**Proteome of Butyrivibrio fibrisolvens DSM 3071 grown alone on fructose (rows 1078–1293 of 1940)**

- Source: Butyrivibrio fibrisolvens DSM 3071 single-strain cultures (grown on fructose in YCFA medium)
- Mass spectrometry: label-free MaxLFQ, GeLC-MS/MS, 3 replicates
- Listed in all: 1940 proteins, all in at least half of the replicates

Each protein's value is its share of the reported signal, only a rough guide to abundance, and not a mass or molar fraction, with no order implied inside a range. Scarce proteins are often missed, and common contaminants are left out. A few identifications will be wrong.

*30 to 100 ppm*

| gene or accession | name |
| --- | --- |
| SHH02200.1 | hypothetical protein SAMN02745229_00017 |
| SHH02283.1 | argininosuccinate lyase |
| SHH03244.1 | L-fuculose-phosphate aldolase |
| SHH03328.1 | hypothetical protein SAMN02745229_00046 |
| SHH03707.1 | zinc-ribbon domain-containing protein |
| SHH04374.1 | hypothetical protein SAMN02745229_00074 |
| SHH04570.1 | hypothetical protein SAMN02745229_00079 |
| SHH06230.1 | peroxiredoxin Q/BCP |
| SHH07160.1 | Glycosyl hydrolase family 115 |
| SHH11075.1 | endo-1,4-beta-xylanase |
| SHH11547.1 | hypothetical protein SAMN02745229_00266 |
| SHH13036.1 | hypothetical protein SAMN02745229_00309 |
| SHH13067.1 | conserved hypothetical protein, ribA/ribD-fused |
| SHH13989.1 | putative aldouronate transport system substrate-binding protein |
| SHH40903.1 | regulatory protein |
| SHH41431.1 | hypothetical protein SAMN02745229_00382 |
| SHH43972.1 | TraX protein |
| SHH44557.1 | Flavin reductase like domain-containing protein |
| SHH45218.1 | AAA domain-containing protein |
| SHH45362.1 | twitching motility protein PilT |
| SHH45756.1 | MacB-like periplasmic core domain |
| SHH46321.1 | hypothetical protein SAMN02745229_00502 |
| SHH46753.1 | putative MFS transporter, AGZA family, xanthine/uracil permease |
| SHH47639.1 | acyl carrier protein |
| SHH48978.1 | Tocopherol cyclase |
| SHH49037.1 | DNA-binding response regulator, OmpR family, contains REC and winged-helix (wHTH) domain |
| SHH52133.1 | histidinol-phosphatase (PHP family) |
| SHH53773.1 | peptide/nickel transport system ATP-binding protein |
| SHH53820.1 | peptide/nickel transport system ATP-binding protein |
| SHH54367.1 | MraZ protein |
| SHH56404.1 | Cupin domain-containing protein |
| SHH56848.1 | protein of unknown function |
| SHH56885.1 | PadR family transcriptional regulator, regulatory protein PadR |
| SHH58089.1 | O-Glycosyl hydrolase |
| SHH58752.1 | Calcineurin-like phosphoesterase |
| SHH66874.1 | Arginine/lysine/ornithine decarboxylase |
| SHH68169.1 | Hydrogenase maturation factor |
| SHH69101.1 | putative multiple sugar transport system permease protein |
| SHH69815.1 | hypothetical protein SAMN02745229_00854 |
| SHH69867.1 | agmatine deiminase |
| SHH70101.1 | ribosomal-protein-alanine N-acetyltransferase |
| SHH70181.1 | NAD+ diphosphatase |
| SHH82309.1 | hypothetical protein SAMN02745229_00898 |
| SHH82417.1 | Uracil-DNA glycosylase |
| SHH83542.1 | chorismate mutase |
| SHH83578.1 | hypothetical protein SAMN02745229_00942 |
| SHH84120.1 | Protein of unknown function |
| SHH87936.1 | MutS domain V |
| SHH88049.1 | diguanylate cyclase (GGDEF) domain-containing protein |
| SHH88305.1 | methyl-accepting chemotaxis protein |
| SHH88706.1 | DNA mismatch repair protein MutL |
| SHH88728.1 | tRNA dimethylallyltransferase |
| SHH89057.1 | signal peptidase II |
| SHH89281.1 | putative multiple sugar transport system permease protein |
| SHH89690.1 | Response regulator receiver domain-containing protein |
| SHH89737.1 | hypothetical protein SAMN02745229_01118 |
| SHH90350.1 | hypothetical protein SAMN02745229_01142 |
| SHH90958.1 | hypothetical protein SAMN02745229_01171 |
| SHH92808.1 | Putative inner membrane protein |
| SHH92879.1 | Methyltransferase domain-containing protein |
| SHH92960.1 | TIGR02687 family protein |
| SHH93421.1 | Methyltransferase domain-containing protein |
| SHH93445.1 | Glutaredoxin-related protein |
| SHH93959.1 | Short-chain dehydrogenase |
| SHH94060.1 | hypothetical protein SAMN02745229_01248 |
| SHI02882.1 | hypothetical protein SAMN02745229_01304 |
| SHI02938.1 | TupA-like ATPgrasp |
| SHI03214.1 | beta-1,4-mannosyl-glycoprotein beta-1,4-N-acetylglucosaminyltransferase |
| SHI03398.1 | asparagine synthase (glutamine-hydrolysing) |
| SHI03462.1 | methylmalonyl-CoA epimerase |
| SHI03535.1 | Glycosyltransferase involved in cell wall bisynthesis |
| SHI03572.1 | Glycosyltransferase involved in cell wall bisynthesis |
| SHI03760.1 | putative hydrolase of the HAD superfamily |
| SHI04606.1 | adapter protein MecA 1/2 |
| SHI10603.1 | transcriptional regulator, TetR family |
| SHI11147.1 | hypothetical protein SAMN02745229_01469 |
| SHI11272.1 | hypothetical protein SAMN02745229_01478 |
| SHI11854.1 | D-tyrosyl-tRNA(Tyr) deacylase |
| SHI12681.1 | hypothetical protein SAMN02745229_01553 |
| SHI13142.1 | Glycosyltransferase, GT2 family |
| SHI13362.1 | His Kinase A (phospho-acceptor) domain-containing protein |
| SHI13384.1 | hypothetical protein SAMN02745229_01611 |
| SHI13926.1 | DNA phosphorothioation-dependent restriction protein DptG |
| SHI15143.1 | homoserine O-succinyltransferase |
| SHI15275.1 | hypothetical protein SAMN02745229_01689 |
| SHI15297.1 | RNA polymerase sigma factor for flagellar operon FliA |
| SHI15525.1 | flagellar hook protein FlgE |
| SHI15621.1 | type III secretion apparatus protein, HrpE/YscL family |
| SHI15632.1 | flagellar motor switch protein FliG |
| SHI15702.1 | Transcriptional regulator, contains XRE-family HTH domain |
| SHI15803.1 | hypothetical protein SAMN02745229_01746 |
| SHI15833.1 | xanthine phosphoribosyltransferase |
| SHI16050.1 | Putative transposase, YhgA-like |
| SHI16132.1 | Transcriptional regulator, contains XRE-family HTH domain |
| SHI16169.1 | hypothetical protein SAMN02745229_01778 |
| SHI17479.1 | hypothetical protein SAMN02745229_01859 |
| SHI17533.1 | 2-C-methyl-D-erythritol 4-phosphate cytidylyltransferase |
| SHI17574.1 | ribosomal-protein-alanine acetyltransferase/tRNA threonylcarbamoyl adenosine modification protein YeaZ,TIGR03725 |
| SHI17657.1 | raffinose/stachyose/melibiose transport system permease protein |
| SHI17709.1 | two component transcriptional regulator, LytTR family |
| SHI17812.1 | HDIG domain-containing protein |
| SHI18262.1 | hypothetical protein SAMN02745229_01900 |
| SHI18551.1 | 2',3'-cyclic-nucleotide 2'-phosphodiesterase / 3'-nucleotidase |
| SHI18637.1 | dihydrofolate synthase / folylpolyglutamate synthase |
| SHI18710.1 | DNA-binding transcriptional regulator, ArsR family |
| SHI18734.1 | ribose-phosphate pyrophosphokinase |
| SHI18800.1 | fibro-slime domain-containing protein/pilin isopeptide linkage domain-containing protein |
| SHI18809.1 | Histidinol-phosphate/aromatic aminotransferase or cobyric acid decarboxylase |
| SHI18829.1 | adenosylcobinamide kinase /adenosylcobinamide-phosphate guanylyltransferase |
| SHI18838.1 | adenosylcobinamide kinase /adenosylcobinamide-phosphate guanylyltransferase |
| SHI20089.1 | thymidine kinase |
| SHI20131.1 | 2-C-methyl-D-erythritol 4-phosphate cytidylyltransferase |
| SHI20330.1 | hypothetical protein SAMN02745229_02035 |
| SHI20481.1 | excinuclease ABC subunit A |
| SHI20489.1 | Excinuclease ABC subunit B |
| SHI20664.1 | Uncharacterized protein, UPF0297 family |
| SHI20800.1 | heat-inducible transcription repressor HrcA |
| SHI20843.1 | DNA replication and repair protein RecR |
| SHI22187.1 | SatD family (SatD) |
| SHI22466.1 | Arsenate reductase, glutaredoxin family |
| SHI22495.1 | hypothetical protein SAMN02745229_02193 |
| SHI22547.1 | Nucleoside-diphosphate-sugar epimerase |
| SHI23258.1 | radical SAM family uncharacterized protein |
| SHI23289.1 | 3-methyladenine DNA glycosylase AlkD |
| SHI23355.1 | putative HD superfamily hydrolase of NAD metabolism |
| SHI23391.1 | anti-sigma B factor antagonist |
| SHI24118.1 | hypothetical protein SAMN02745229_02310 |
| SHI24994.1 | DNA-binding transcriptional regulator, ArsR family |
| SHI25033.1 | Acetyltransferase (GNAT) family protein |
| SHI25093.1 | Acetyltransferase (GNAT) family protein |
| SHI25119.1 | Ribosomal protein S18 acetylase RimI |
| SHI25125.1 | Protein N-acetyltransferase, RimJ/RimL family |
| SHI25246.1 | ATP-binding cassette, subfamily B |
| SHI25278.1 | hypothetical protein SAMN02745229_02425 |
| SHI25337.1 | 2-C-methyl-D-erythritol 2,4-cyclodiphosphate synthase |
| SHI25403.1 | hypothetical protein SAMN02745229_02442 |
| SHI25466.1 | acetylornithine/N-succinyldiaminopimelate aminotransferase |
| SHI25472.1 | Maltose-binding protein MalE |
| SHI25552.1 | hypothetical protein SAMN02745229_02464 |
| SHI26106.1 | hypothetical protein SAMN02745229_02526 |
| SHI26131.1 | UDP-N-acetylglucosamine-N-acetylmuramylpentapeptide N-acetylglucosamine transferase |
| SHI26295.1 | hypothetical protein SAMN02745229_02552 |
| SHI26962.1 | SSU ribosomal protein S12P |
| SHI27021.1 | small subunit ribosomal protein S19 |
| SHI27125.1 | methionyl aminopeptidase |
| SHI27178.1 | energy-coupling factor transport system ATP-binding protein |
| SHI27188.1 | tRNA pseudouridine38-40 synthase |
| SHI27649.1 |  |
| SHI27761.1 | TolA-binding protein |
| SHI27933.1 | Ribosomal protein S18 acetylase RimI |
| SHI28332.1 | dTDP-4-dehydrorhamnose 3,5-epimerase |
| SHI28444.1 | Tetratricopeptide repeat-containing protein |
| SHI28919.1 | putative TIM-barrel protein, nifR3 family |
| SHI29299.1 | tRNA nucleotidyltransferase (CCA-adding enzyme) |
| SHI29355.1 | Ribosomal 50S subunit-recycling heat shock protein, contains S4 domain |
| SHI29656.1 | transcription elongation factor GreA |
| SHI29737.1 | alpha-L-fucosidase |
| SHI29969.1 | Cell wall-associated hydrolase, NlpC family |
| SHI31138.1 | dTDP-4-dehydrorhamnose 3,5-epimerase |
| SHI31579.1 | CDP-6-deoxy-D-xylo-4-hexulose-3-dehydrase |
| SHI31719.1 | Glycosyltransferase involved in cell wall bisynthesis |
| SHI32494.1 | Glycosyltransferase family 10 (fucosyltransferase) C-term |
| SHI34687.1 | DNA polymerase-3 subunit delta' |
| SHI34827.1 | 16S rRNA (cytidine1402-2'-O)-methyltransferase |
| SHI36158.1 | Membrane-bound metallopeptidase |
| SHI38116.1 | mannose-6-phosphate isomerase, type 1 |
| SHI40120.1 | beta-galactosidase |
| SHI40578.1 | Polysaccharide pyruvyl transferase family protein WcaK |
| SHI43040.1 | putative aldouronate transport system substrate-binding protein |
| SHI45745.1 | tRNA A37 threonylcarbamoyladenosine dehydratase |
| SHI46711.1 | DNA-binding transcriptional regulator YhcF, GntR family |
| SHI49161.1 | DNA-binding transcriptional regulator, MarR family |
| SHI49762.1 | Exodeoxyribonuclease I subunit D |
| SHI50315.1 | ribonucleoside-triphosphate reductase class III catalytic subunit |
| SHI51508.1 | anaerobic ribonucleoside-triphosphate reductase activating protein |
| SHI51755.1 | cell division protease FtsH |
| SHI52174.1 | catabolite repression HPr-like protein |
| SHI52765.1 | CubicO group peptidase, beta-lactamase class C family |
| SHI52995.1 | RNA polymerase sigma-70 factor, ECF subfamily |
| SHI55427.1 | hypothetical protein SAMN02745229_03262 |
| SHI56103.1 | DNA replication and repair protein RecF |
| SHI56726.1 | Protein of unknown function |
| SHI59160.1 | tRNA pseudouridine55 synthase |
| SHI59779.1 | 23S rRNA (cytidine1920-2'-O)/16S rRNA (cytidine1409-2'-O)-methyltransferase |
| SHI66682.1 | ADP-ribose pyrophosphatase |
| SHI66830.1 | FMN-dependent NADH-azoreductase |
| SHI69680.1 | LacI family transcriptional regulator, purine nucleotide synthesis repressor |
| SHI70567.1 | putative N6-adenine-specific DNA methylase |
| SHI72038.1 | Cys-tRNA(Pro)/Cys-tRNA(Cys) deacylase |
| SHI72168.1 | nicotinate-nucleotide pyrophosphorylase [carboxylating] |
| SHI72208.1 | hypothetical protein SAMN02745229_03517 |
| SHI73051.1 | ABC-2 type transport system ATP-binding protein |
| SHI74693.1 | DNA-binding response regulator, OmpR family, contains REC and winged-helix (wHTH) domain |
| SHI75875.1 | myo-inositol-1(or 4)-monophosphatase |
| SHI78446.1 | protein of unknown function |
| SHI78479.1 | Phosphotransferase enzyme family protein |
| SHI80116.1 | EDD domain protein, DegV family |
| SHI80241.1 | ABC-type Na+ efflux pump, permease component |
| SHI80502.1 | RND family efflux transporter, MFP subunit |
| SHI84609.1 | chemotaxis protein methyltransferase CheR |
| SHI84769.1 | electron transport complex protein RnfD |
| SHI86986.1 | fluoroquinolone transport system ATP-binding protein |
| SHI89940.1 | hypothetical protein SAMN02745229_03802 |
| SHI93735.1 | ABC-type sugar transport system, permease component |
| SHI94580.1 | diaminopimelate decarboxylase |
| SHI94845.1 | hypothetical protein SAMN02745229_03879 |
| SHI94887.1 | hypothetical protein SAMN02745229_03880 |
| SHI95495.1 | amidophosphoribosyltransferase |
| SHI96713.1 | Cro/C1-type HTH DNA-binding domain-containing protein |
| SHI96762.1 | hypothetical protein SAMN02745229_03907 |
| SHI97964.1 | putative ATPase |
| SHI98432.1 | CYTH domain-containing protein |
| SHJ03085.1 | altronate hydrolase |
| SHJ03929.1 | 6,7-dimethyl-8-ribityllumazine synthase |
| SHJ04578.1 | protein of unknown function |
| SHJ06119.1 | putative GTP pyrophosphokinase |